Title: Vhl von Hippel-Lindau disease tumor suppressor in Mus musculus

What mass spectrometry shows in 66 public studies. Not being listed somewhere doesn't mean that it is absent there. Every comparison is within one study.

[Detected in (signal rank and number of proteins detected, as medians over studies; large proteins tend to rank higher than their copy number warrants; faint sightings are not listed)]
- C2C12 myotubes: #1500 of 3600 (1 study)
- spinal cord stem cell cultures: #2200 of 4900 (1 study)
- cultured microglia: #3100 of 7000 (1 study)
- cerebellum: #3100 of 6000 (1 study)
- neural progenitor cells: #3200 of 6300 (1 study)
- immortalized bone marrow-derived macrophages: #2700 of 4400 (1 study)
- microglia: #3400 of 7000 (1 study)
- RAW264.7 cells: #3000 of 4900 (1 study)
- cancer-associated fibroblasts: #3300 of 5500 (1 study)
- embryonic stem cells: #3800 of 7200 (4 studies, 3000 to 4500)
- CD8+ T cells: #3800 of 7100 (3 studies, 3000 to 3800)
- embryonic fibroblasts: #4200 of 7900 (4 studies, 4000 to 5800)
- glomerulus: #4100 of 7400 (2 studies, 2500 to 5700)
- cortical neurons: #3900 of 6900 (1 study)
- testis: #4500 of 8400 (3 studies, 4400 to 6300)
- cytotoxic T cells: #4000 of 6800 (2 studies, 3800 to 4200)
- CD4+ T cells: #4400 of 7000 (2 studies, 3700 to 5000)
- MutuDC cells: #4200 of 6400 (1 study)
- mini-oocytes: #4100 of 6000 (1 study)
- cardiac outflow tract: #4200 of 6200 (1 study)
- brain: #5100 of 8600 (4 studies, 1800 to 7000)
- hippocampal neurons: #4900 of 8000 (1 study)
- hippocampus: #4900 of 7700 (3 studies, 2900 to 5800)
- Hepa 1-6 cells: #4900 of 7800 (1 study)
- Th2 cells: #4800 of 7200 (1 study)
- subcutaneous white adipose tissue: #4700 of 6900 (2 studies, 4000 to 5500)
- posterior presomitic mesoderm: #4900 of 7400 (1 study)
- B cells: #5000 of 7500 (1 study)
- liver: #5400 of 8600 (6 studies, 4200 to 7000)
- lung fibroblasts: #4900 of 7100 (1 study)
- anterior presomitic mesoderm: #5100 of 7500 (1 study)
- somites: #5200 of 7500 (1 study)
- spinal cord macrophages: #5700 of 8400 (1 study)

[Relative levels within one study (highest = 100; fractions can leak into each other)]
- cultured microglia 100, microglia 80, BV-2 cells 7
- fractions of neural stem cells: cytosol 100, whole 58, nucleus 39

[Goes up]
- primary B cells from mouse lymph nodes; activated vs naive: 19x (n=3)
- CD19+ B cells sorted from lymph nodes of adult C57BL/6 mice; LPS and IL-4 (24 h) vs naive: 2.4x (n=3)
- B cells purified from lymph nodes of adult C57BL/6 mice; anti-CD40 (40 h) vs naive: 3.3x (n=3)
- B cells purified from lymph nodes of adult C57BL/6 mice; anti-CD40 + IL-4 (40 h) vs naive: 6x (n=3)
- B cells purified from lymph nodes of adult C57BL/6 mice; anti-IgM (40 h) vs naive: 7.8x (n=3)
- B cells purified from lymph nodes of adult C57BL/6 mice; anti-IgM + anti-CD40 (40 h) vs naive: 8.2x (n=3); this study has 2 more such comparisons
- blastocysts from C57BL/6J female x PWK/PhJ male mice, cultured in vitro from 8-cell embryos vs full-grown oocytes of C57BL/6J female mice; blastocyst vs full-grown oocyte: quantified only in Blastocyst (n=2)
- CD8+ T cells from wild-type mice; CD3/CD28 stimulation for 48 h vs not stimulated, Foxk1 knockout: 3x (n=4)
- mouse embryonic fibroblasts and early iPSC colonies during reprogramming with Yamanaka factors; day 3 vs day 0 of reprogramming, CYLD-deficient: quantified only in KO day 3 (n=3)
- kidney of mice with hepatocyte-specific Uox deletion and control mice; liver-specific Uox knockout vs control: 6.7x (n=6)
- livers of adult female mice after 24 h fasting; hepatocyte Tsc1 knockout with RagA GTP vs wild type: 1.6x (n=4)
- quiescent primary lung fibroblasts from mice, grown to confluence in culture; 32 °C vs 37 °C, both in 350 mOsm/l medium: 1.4x (n=2)
- neural stem cells differentiated in culture from mouse embryonic stem cells with a degron-tagged Mettl9; dTAGV-1 (48 h) vs DMSO: 1.7x (n=5)
- primary hepatocytes isolated from liver of adult male C57BL/6NTac mice and 2D-cultured vs liver of adult male C57BL/6NTac mice; 24 h 2D culture of primary hepatocytes vs whole liver: 1.7x (n=8)
- sorted male germ cells from mouse testis; early pachytene vs zygotene spermatocytes: quantified only in Early pachytene (n=3)
- visceral white adipose tissue of adult male C57BL/6 mice; high-fat diet vs control diet: quantified only in HFD (n=6)
- visceral white adipose tissue of adult male C57BL/6 mice; high-fat diet in low responders vs control diet: quantified only in HFD low responders (n=6)

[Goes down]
- brain of C57BL/6J mice; 4 weeks vs 1 week of age: 1.8x (n=9)
- mouse embryonic stem cells (E14TG2a) differentiated towards epiblast-like cells; 48 h of epiblast-like cell induction vs untreated: 1.8x (n=4)
- mouse embryonic stem cells (E14TG2a) differentiated towards epiblast-like cells; 72 h of epiblast-like cell induction vs untreated: 1.9x (n=4)
- cultured primary mouse mast cells; IL-4 vs untreated: 1.7x (n=4)
- cultured primary mouse mast cells; IgE and IL-33 vs untreated: 1.6x (n=4)
- sorted male germ cells from mouse testis; zygotene vs leptotene spermatocytes: quantified only in Leptotene (n=3)
- testis of six-week-old male C57 mice; NHWD870 (4 mg/kg, 3 weeks) vs untreated: 1.4x (n=3)

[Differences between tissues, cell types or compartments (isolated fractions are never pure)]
- mouse neural stem cells; nucleus vs cytosol: 2.6x lower (n=4)

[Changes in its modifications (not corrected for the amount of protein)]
- S34 phosphorylation (P40338): mouse Ba/F3 pro-B cells expressing JAK2; JAK2 V617F vs wild-type JAK2, both untreated: quantified only in V617F untreated (n=4)
- S7 phosphorylation (P40338): ULK1/ULK2 double knockout mouse embryonic fibroblasts; HBSS starvation (1 h) vs fed DMEM, in ULK1-re-expressing cells: 1.7x higher (n=5)